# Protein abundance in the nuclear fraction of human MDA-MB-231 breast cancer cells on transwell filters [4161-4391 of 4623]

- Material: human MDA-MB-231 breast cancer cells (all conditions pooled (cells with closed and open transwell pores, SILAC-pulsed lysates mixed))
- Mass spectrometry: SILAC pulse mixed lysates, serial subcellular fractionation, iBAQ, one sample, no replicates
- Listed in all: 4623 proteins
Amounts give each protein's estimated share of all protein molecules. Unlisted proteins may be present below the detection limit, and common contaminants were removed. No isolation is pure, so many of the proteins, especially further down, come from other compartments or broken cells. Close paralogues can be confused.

| Gene | Protein | Share (ppm) | Known location |
| --- | --- | --- | --- |
| PANK4 | 4'-phosphopantetheine phosphatase | 0.86 | cytoplasm |
| PREP | Prolyl endopeptidase | 0.85 | cytoplasm |
| VTI1B | Vesicle transport through interaction with t-SNAREs homolog 1B | 0.85 | early endosome membrane and late endosome membrane |
| DENND1A | DENN domain-containing protein 1A | 0.85 | cytoplasmic vesicle and clathrin-coated vesicle membrane |
| ATAD5 | ATPase family AAA domain-containing protein 5 | 0.85 | nucleus |
| HAUS1 | HAUS augmin-like complex subunit 1 | 0.85 | cytoplasm and cytoskeleton |
| GOLGA5 | Golgin subfamily A member 5 | 0.85 | Golgi |
| PUS1 | Pseudouridylate synthase 1 homolog | 0.85 | mitochondrion and nucleus |
| ADPGK | ADP-dependent glucokinase | 0.84 | secreted |
| LZTFL1 | Leucine zipper transcription factor-like protein 1 | 0.84 | cytoplasm |
| DDX49 | Probable ATP-dependent RNA helicase DDX49 | 0.84 | nucleus and nucleolus |
| USP13 | Ubiquitin carboxyl-terminal hydrolase 13 | 0.84 | cytoplasm |
| RCOR3 | REST corepressor 3 | 0.84 | nucleus |
| UBL7 | Ubiquitin-like protein 7 | 0.84 |  |
| RANBP3 | Ran-binding protein 3 | 0.83 | cytoplasm and nucleus |
| ABHD17B | Alpha/beta hydrolase domain-containing protein 17B | 0.83 | cell membrane and recycling endosome membrane |
| GYG1 | Glycogenin-1 | 0.83 | cytoplasm and nucleus |
| ARMC8 | Armadillo repeat-containing protein 8 | 0.83 | nucleus and cytoplasm |
| DOP1B | Protein DOP1B | 0.83 | early endosome membrane and Golgi |
| RPTOR | Regulatory-associated protein of mTOR | 0.83 | lysosome and cytoplasm |
| FLCN | Folliculin | 0.83 | lysosome and cytoplasm |
| ANKZF1 | tRNA endonuclease ANKZF1 | 0.82 | cytoplasm |
| SDF4 | 45 kDa calcium-binding protein | 0.82 | Golgi and cytoplasm |
| STARD13 | StAR-related lipid transfer protein 13 | 0.82 | cytoplasm and membrane |
| OFD1 | Centriole and centriolar satellite protein OFD1 | 0.82 | cytoplasm and cytoskeleton |
| DDX60L | Probable ATP-dependent RNA helicase DDX60-like | 0.82 |  |
| EVI2B | Protein EVI2B | 0.81 | membrane |
| PEX5 | Peroxisomal targeting signal 1 receptor | 0.81 | cytoplasm and cytosol |
| CDK16 | Cyclin-dependent kinase 16 | 0.81 | cytoplasm and cytoplasmic vesicle |
| AP5M1 | AP-5 complex subunit mu-1 | 0.81 | cytoplasm and cytosol |
| LTN1 | E3 ubiquitin-protein ligase listerin | 0.81 | cytoplasm and cytosol |
| PPOX | Protoporphyrinogen oxidase | 0.81 | mitochondrion |
| PPIL2 | RING-type E3 ubiquitin-protein ligase PPIL2 | 0.81 | nucleus |
| AKT1S1 | Proline-rich AKT1 substrate 1 | 0.81 | cytoplasm and cytosol |
| LAMC2 | Laminin subunit gamma-2 | 0.81 | secreted and extracellular space |
| HSD17B7 | 3-keto-steroid reductase/17-beta-hydroxysteroid dehydrogenase 7 | 0.81 | endoplasmic reticulum |
| TDRD3 | Tudor domain-containing protein 3 | 0.8 | cytoplasm and nucleus |
| CLIP2 | CAP-Gly domain-containing linker protein 2 | 0.8 | cytoplasm and cytoskeleton |
| SLF2 | SMC5-SMC6 complex localization factor protein 2 | 0.8 | nucleus and pml body |
| PIP4P1 | Type 1 phosphatidylinositol 4,5-bisphosphate 4-phosphatase | 0.8 | late endosome membrane and lysosome |
| SHROOM1 | Protein Shroom1 | 0.8 | cytoplasm and cytoskeleton |
| GTF3C1 | General transcription factor 3C polypeptide 1 | 0.79 | nucleus |
| THADA | tRNA (32-2'-O)-methyltransferase regulator THADA | 0.79 |  |
| NHS | Actin remodeling regulator NHS | 0.79 | apical cell membrane and cell projection |
| UBE4B | Ubiquitin conjugation factor E4 B | 0.79 | cytoplasm and nucleus |
| TTF1 | Transcription termination factor 1 | 0.79 | nucleus and nucleolus |
| SNX15 | Sorting nexin-15 | 0.79 | cytoplasm and membrane |
| DNAJB12 | DnaJ homolog subfamily B member 12 | 0.78 | endoplasmic reticulum and nucleus |
| SPRED1 | Sprouty-related, EVH1 domain-containing protein 1 | 0.78 | cell membrane and membrane |
| MSL1 | Male-specific lethal 1 homolog | 0.78 | nucleus and nucleoplasm |
| JMJD6 | Bifunctional arginine demethylase and lysyl-hydroxylase JMJD6 | 0.78 | nucleus and nucleoplasm |
| KIDINS220 | Kinase D-interacting substrate of 220 kDa | 0.78 | membrane and late endosome |
| KDM5A | Lysine-specific demethylase 5A | 0.78 | nucleus and nucleolus |
| TOP3B | DNA topoisomerase 3-beta-1 | 0.78 |  |
| SLC9A1 | Sodium/hydrogen exchanger 1 | 0.78 | cell membrane and basolateral cell membrane |
| BCAS3 | BCAS3 microtubule associated cell migration factor | 0.77 | nucleus and cytoplasm |
| NSUN6 | tRNA (cytosine(72)-C(5))-methyltransferase NSUN6 | 0.77 | cytoplasm |
| METTL16 | RNA N(6)-adenosine-methyltransferase METTL16 | 0.77 | nucleus and cytoplasm |
| ZMYM2 | Zinc finger MYM-type protein 2 | 0.77 | nucleus |
| MED13 | Mediator of RNA polymerase II transcription subunit 13 | 0.77 | nucleus |
| TAF2 | Transcription initiation factor TFIID subunit 2 | 0.76 | nucleus |
| DHRS7 | Dehydrogenase/reductase SDR family member 7 | 0.76 | endoplasmic reticulum |
| CYP51A1 | Lanosterol 14-alpha demethylase | 0.75 | endoplasmic reticulum and microsome membrane |
| TMEM192 | Transmembrane protein 192 | 0.75 | lysosome and late endosome |
| WIPF1 | WAS/WASL-interacting protein family member 1 | 0.75 | cytoplasmic vesicle and cytoplasm |
| KIF1C | Kinesin-like protein KIF1C | 0.75 | cytoplasm and cytoskeleton |
| CSF2RA | Granulocyte-macrophage colony-stimulating factor receptor subunit alpha | 0.75 | cell membrane and secreted |
| PIP4K2C | Phosphatidylinositol 5-phosphate 4-kinase type-2 gamma | 0.74 | endoplasmic reticulum and cytoplasm |
| NARS2 | Asparaginyl-tRNA synthetase | 0.74 | mitochondrion |
| GLE1 | mRNA export factor GLE1 | 0.74 | nucleus and cytoplasm |
| FANCA | Fanconi anemia group A protein | 0.73 | nucleus and cytoplasm |
| CLIC6 | Chloride intracellular channel protein 6 | 0.73 | cytoplasm and cell membrane |
| CEP290 | Centrosomal protein of 290 kDa | 0.73 | cytoplasm and cytoskeleton |
| USP11 | Ubiquitin carboxyl-terminal hydrolase 11 | 0.73 | nucleus and cytoplasm |
| MRS2 | Magnesium transporter MRS2 homolog, mitochondrial | 0.73 | mitochondrion |
| SMYD4 | Protein-lysine N-methyltransferase SMYD4 | 0.73 | nucleus and cytoplasm |
| LONP2 | Lon protease homolog 2, peroxisomal | 0.72 | peroxisome |
| IFT74 | Intraflagellar transport protein 74 homolog | 0.72 | cell projection and cilium |
| FBXL12 | F-box/LRR-repeat protein 12 | 0.72 |  |
| RASAL2 | Ras GTPase-activating protein nGAP | 0.71 |  |
| ARHGEF40 | Rho guanine nucleotide exchange factor 40 | 0.71 | cytoplasm |
| NUCB2 | Nucleobindin-2 | 0.71 | Golgi and membrane |
| KIFAP3 | Kinesin-associated protein 3 | 0.71 |  |
| SCFD2 | Sec1 family domain-containing protein 2 | 0.7 |  |
| ANKIB1 | Ankyrin repeat and IBR domain-containing protein 1 | 0.7 |  |
| SIRT1 | NAD-dependent protein deacetylase sirtuin-1 | 0.7 | nucleus and pml body |
| PLCD3 | 1-phosphatidylinositol 4,5-bisphosphate phosphodiesterase delta-3 | 0.7 | membrane and cytoplasm |
| CEMIP2 | Cell surface hyaluronidase CEMIP2 | 0.69 | cell membrane |
| HARS2 | Histidine--tRNA ligase, mitochondrial | 0.69 | mitochondrion |
| TRAF2 | TNF receptor-associated factor 2 | 0.69 | cytoplasm |
| POLR3A | DNA-directed RNA polymerase III subunit RPC1 | 0.69 | nucleus and cytoplasm |
| RALGAPB | Ral GTPase-activating protein subunit beta | 0.69 |  |
| KMT2D | Histone-lysine N-methyltransferase 2D | 0.69 | nucleus |
| MAVS | Mitochondrial antiviral-signaling protein | 0.69 | mitochondrion and peroxisome |
| ARHGAP21 | Rho GTPase-activating protein 21 | 0.68 | Golgi and cell junction |
| TAF6L | TAF6-like RNA polymerase II p300/CBP-associated factor-associated factor 65 kDa subunit 6L | 0.68 | nucleus |
| NEDD4 | E3 ubiquitin-protein ligase NEDD4 | 0.68 | cytoplasm and nucleus |
| PDK3 | [Pyruvate dehydrogenase (acetyl-transferring)] kinase isozyme 3, mitochondrial | 0.68 | mitochondrion |
| CUL7 | Cullin-7 | 0.67 | cytoplasm and cytoskeleton |
| RPUSD2 | Pseudouridylate synthase RPUSD2 | 0.67 |  |
| BORCS6 | BLOC-1-related complex subunit 6 | 0.67 | lysosome |
| SENP6 | Sentrin-specific protease 6 | 0.67 | nucleus |
| RNF214 | RING finger protein 214 | 0.66 |  |
| SCARB1 | Scavenger receptor class B member 1 | 0.66 | cell membrane and membrane |
| CAMK1 | Calcium/calmodulin-dependent protein kinase type 1 | 0.66 | cytoplasm and nucleus |
| C2CD2 | C2 domain-containing protein 2 | 0.66 | membrane |
| MTCL1 | Microtubule cross-linking factor 1 | 0.65 | lateral cell membrane and apical cell membrane |
| PPFIBP1 | Liprin-beta-1 | 0.65 | cytoplasm and cell cortex |
| ZNF598 | E3 ubiquitin-protein ligase ZNF598 | 0.65 | cytoplasm and cytosol |
| DIS3L2 | DIS3-like exonuclease 2 | 0.65 | cytoplasm and p-body |
| FAM83H | Protein FAM83H | 0.65 | cytoplasm and cytoskeleton |
| FRMD4A | FERM domain-containing protein 4A | 0.65 | cytoplasm and cytoskeleton |
| EIF2AK4 | eIF-2-alpha kinase GCN2 | 0.65 | cytoplasm |
| CCDC102A | Coiled-coil domain-containing protein 102A | 0.65 |  |
| RMI1 | RecQ-mediated genome instability protein 1 | 0.65 | nucleus |
| MGA | MAX gene-associated protein | 0.65 | nucleus |
| TRMT6 | tRNA (adenine(58)-N(1))-methyltransferase non-catalytic subunit TRM6 | 0.64 | nucleus |
| ECD | Protein ecdysoneless homolog | 0.64 | cytoplasm and nucleus |
| VPS50 | Syndetin | 0.64 | recycling endosome and membrane |
| ERCC5 | DNA excision repair protein ERCC-5 | 0.64 | nucleus and chromosome |
| SOS1/SOS2 | Son of sevenless homolog 1 | 0.64 |  |
| ABCB10 | ATP-binding cassette sub-family B member 10, mitochondrial | 0.63 | mitochondrion |
| MOV10 | Helicase MOV-10 | 0.63 | cytoplasm and p-body |
| HAUS3 | HAUS augmin-like complex subunit 3 | 0.63 | cytoplasm and cytoskeleton |
| OAS3 | 2'-5'-oligoadenylate synthase 3 | 0.63 | cytoplasm and nucleus |
| ASL | Argininosuccinate lyase | 0.63 |  |
| VPS39 | Vam6/Vps39-like protein | 0.63 | cytoplasm and lysosome |
| EPN2 | Epsin-2 | 0.63 | cytoplasm and cytoplasmic vesicle |
| SLC44A2 | Choline transporter-like protein 2 | 0.63 | cell membrane and mitochondrion |
| POLG | DNA polymerase subunit gamma-1 | 0.63 | mitochondrion |
| VPS13A | Intermembrane lipid transfer protein VPS13A | 0.62 | mitochondrion and endoplasmic reticulum |
| STRIP1 | Striatin-interacting protein 1 | 0.62 | cytoplasm |
| NFX1 | Transcriptional repressor NF-X1 | 0.62 | nucleus |
| PTK2B | Protein-tyrosine kinase 2-beta | 0.62 | cytoplasm and perinuclear region |
| C6orf132 | Uncharacterized protein C6orf132 | 0.62 |  |
| GMDS | GDP-mannose 4,6 dehydratase | 0.62 |  |
| TANGO6 | Transport and Golgi organization protein 6 homolog | 0.62 | membrane |
| SLC1A4 | Neutral amino acid transporter A | 0.62 | membrane and melanosome |
| NFATC2IP | NFATC2-interacting protein | 0.61 | nucleus and cytoplasm |
| SBNO1 | Protein strawberry notch homolog 1 | 0.61 | nucleus |
| UBR2 | E3 ubiquitin-protein ligase UBR2 | 0.61 | nucleus and chromosome |
| ZFYVE1 | Zinc finger FYVE domain-containing protein 1 | 0.61 | Golgi and endoplasmic reticulum |
| ADAM15 | Disintegrin and metalloproteinase domain-containing protein 15 | 0.61 | endomembrane system and cell junction |
| JMJD1C | Probable JmjC domain-containing histone demethylation protein 2C | 0.61 | nucleus |
| DLG3 | Disks large homolog 3 | 0.61 |  |
| OTUD7B | OTU domain-containing protein 7B | 0.61 | cytoplasm and nucleus |
| TASOR2 | Protein TASOR 2 | 0.61 |  |
| SNX18 | Sorting nexin-18 | 0.61 | endomembrane system and endosome membrane |
| GAS6 | Growth arrest-specific protein 6 | 0.61 | secreted |
| MAPKAPK2 | MAP kinase-activated protein kinase 2 | 0.6 | cytoplasm and nucleus |
| RAB43 | Ras-related protein Rab-43 | 0.6 | cytoplasmic vesicle and phagosome |
| BRPF1 | Peregrin | 0.6 | nucleus and chromosome |
| ARNT | Aryl hydrocarbon receptor nuclear translocator | 0.6 | nucleus |
| CDCA2 | Cell division cycle-associated protein 2 | 0.6 | nucleus |
| GFPT2 | Glutamine--fructose-6-phosphate aminotransferase [isomerizing] 2 | 0.6 |  |
| RILPL1 | RILP-like protein 1 | 0.6 | cytoplasm and cytosol |
| SNX21 | Sorting nexin-21 | 0.6 | cytoplasmic vesicle membrane and early endosome membrane |
| YJU2 | Splicing factor YJU2 | 0.6 | nucleus |
| ITPR2 | Inositol 1,4,5-trisphosphate-gated calcium channel ITPR2 | 0.59 | endoplasmic reticulum and cytoplasmic vesicle |
| RASA2 | Ras GTPase-activating protein 2 | 0.59 | cytoplasm and perinuclear region |
| PIK3CB | Phosphatidylinositol 4,5-bisphosphate 3-kinase catalytic subunit beta isoform | 0.59 | cytoplasm and nucleus |
| ATP6V0A1 | V-type proton ATPase 116 kDa subunit a 1 | 0.59 | cytoplasmic vesicle and clathrin-coated vesicle membrane |
| ACOX3 | Peroxisomal acyl-coenzyme A oxidase 3 | 0.59 | peroxisome |
| KAT6A | Histone acetyltransferase KAT6A | 0.59 | nucleus and nucleolus |
| CEP120 | Centrosomal protein of 120 kDa | 0.59 | cytoplasm and cytoskeleton |
| WDFY3 | WD repeat and FYVE domain-containing protein 3 | 0.59 | nucleus and cytoplasm |
| GBA1 | Lysosomal acid glucosylceramidase | 0.59 | lysosome |
| ABCC4 | ATP-binding cassette sub-family C member 4 | 0.58 | basolateral cell membrane and apical cell membrane |
| XPO6 | Exportin-6 | 0.58 | nucleus and cytoplasm |
| SLC12A4 | Solute carrier family 12 member 4 | 0.58 | cell membrane |
| PUS7 | Pseudouridylate synthase 7 homolog | 0.57 | nucleus |
| CEP350 | Centrosome-associated protein 350 | 0.57 | cytoplasm and cytoskeleton |
| BRD1 | Bromodomain-containing protein 1 | 0.56 | nucleus and chromosome |
| LRRC41 | Leucine-rich repeat-containing protein 41 | 0.56 |  |
| H6PD | GDH/6PGL endoplasmic bifunctional protein | 0.56 | endoplasmic reticulum |
| GPN3 | GPN-loop GTPase 3 | 0.56 |  |
| SRGAP1 | SLIT-ROBO Rho GTPase-activating protein 1 | 0.56 |  |
| GTF2E2 | Transcription initiation factor IIE subunit beta | 0.56 | nucleus |
| PMPCA | Mitochondrial-processing peptidase subunit alpha | 0.55 | mitochondrion |
| IDH3G | Isocitrate dehydrogenase [NAD] subunit gamma, mitochondrial | 0.55 | mitochondrion |
| CEP97 | Centrosomal protein of 97 kDa | 0.55 | cytoplasm and cytoskeleton |
| SYNJ1 | Synaptojanin-1 | 0.55 | cytoplasm and perinuclear region |
| RAB27A | Ras-related protein Rab-27A | 0.55 | membrane and melanosome |
| USE1 | Vesicle transport protein USE1 | 0.55 | endoplasmic reticulum |
| RIPK4 | Receptor-interacting serine/threonine-protein kinase 4 | 0.54 | cytoplasm and membrane |
| POLE | DNA polymerase epsilon catalytic subunit A | 0.54 | nucleus |
| MLPH | Melanophilin | 0.54 | cytoplasm |
| POMGNT1 | Protein O-linked-mannose beta-1,2-N-acetylglucosaminyltransferase 1 | 0.54 | Golgi |
| SHROOM3 | Protein Shroom3 | 0.54 | cell junction and adherens junction |
| DNAJC21 | DnaJ homolog subfamily C member 21 | 0.54 | cytoplasm and nucleus |
| ENTR1 | Endosome-associated-trafficking regulator 1 | 0.54 | cytoplasm and early endosome |
| MFN2 | Mitofusin-2 | 0.53 | mitochondrion |
| DCK | Deoxycytidine kinase | 0.53 | nucleus |
| SLMAP | Sarcolemmal membrane-associated protein | 0.53 | cell membrane and sarcolemma |
| FRMD5 | FERM domain-containing protein 5 | 0.53 | membrane and cell junction |
| MTRR | Methionine synthase reductase | 0.53 | cytoplasm |
| HJURP | Holliday junction recognition protein | 0.53 | nucleus and nucleolus |
| LAMP2 | Lysosome-associated membrane glycoprotein 2 | 0.53 | lysosome and endosome membrane |
| PHKB | Phosphorylase b kinase regulatory subunit beta | 0.52 | cell membrane |
| MTM1 | Myotubularin | 0.52 | cytoplasm and cell membrane |
| GNPAT | Dihydroxyacetone phosphate acyltransferase | 0.52 | peroxisome |
| ANK1 | Ankyrin-1 | 0.52 | cytoplasm and cytoskeleton |
| EPC1 | Enhancer of polycomb homolog 1 | 0.52 | nucleus and cytoplasm |
| BCORL1 | BCL-6 corepressor-like protein 1 | 0.52 | nucleus |
| LIMS2 | LIM and senescent cell antigen-like-containing domain protein 2 | 0.52 | nucleus and cell junction |
| E7EPM0 |  | 0.51 |  |
| LAMB1 | Laminin subunit beta-1 | 0.51 | secreted and extracellular space |
| KDM2B | Lysine-specific demethylase 2B | 0.51 | nucleus and nucleolus |
| GPHN | Gephyrin | 0.51 | postsynaptic cell membrane and cell membrane |
| NCOA6 | Nuclear receptor coactivator 6 | 0.51 | nucleus |
| TBCEL | Tubulin-specific chaperone cofactor E-like protein | 0.51 | cytoplasm and cytoskeleton |
| ECM1 | Extracellular matrix protein 1 | 0.5 | secreted and extracellular space |
| TUBGCP6 | Gamma-tubulin complex component 6 | 0.5 | cytoplasm and cytoskeleton |
| AFTPH | Aftiphilin | 0.5 | cytoplasm and perinuclear region |
| F11R | Junctional adhesion molecule A | 0.49 | cell junction and tight junction |
| EYA3 | Protein phosphatase EYA3 | 0.49 | cytoplasm and nucleus |
| LDLRAP1 | Low density lipoprotein receptor adapter protein 1 | 0.49 | cytoplasm |
| ZFYVE28 | Lateral signaling target protein 2 homolog | 0.49 | cytoplasm and cytosol |
| CCNYL1 | Cyclin-Y-like protein 1 | 0.49 | cell membrane |
| TIGAR | Fructose-2,6-bisphosphatase TIGAR | 0.48 | cytoplasm and nucleus |
| SDSL | Serine dehydratase-like | 0.48 |  |
| GAK | Cyclin-G-associated kinase | 0.48 | cytoplasm and perinuclear region |
| KANSL1 | KAT8 regulatory NSL complex subunit 1 | 0.48 | nucleus and chromosome |
| AKT2 | RAC-beta serine/threonine-protein kinase | 0.48 | cytoplasm and nucleus |
| GGH | Gamma-glutamyl hydrolase | 0.48 | secreted and extracellular space |
| PEX6 | Peroxisomal ATPase PEX6 | 0.48 | cytoplasm and cytosol |
| ZBTB1 | Zinc finger and BTB domain-containing protein 1 | 0.47 | nucleus and nucleoplasm |
| ATF6 | Cyclic AMP-dependent transcription factor ATF-6 alpha | 0.47 | endoplasmic reticulum and Golgi |
| SOWAHC | Ankyrin repeat domain-containing protein SOWAHC | 0.47 |  |
| AZI2 | 5-azacytidine-induced protein 2 | 0.47 | cytoplasm |
| PSEN1 | Presenilin-1 | 0.47 | endoplasmic reticulum and Golgi |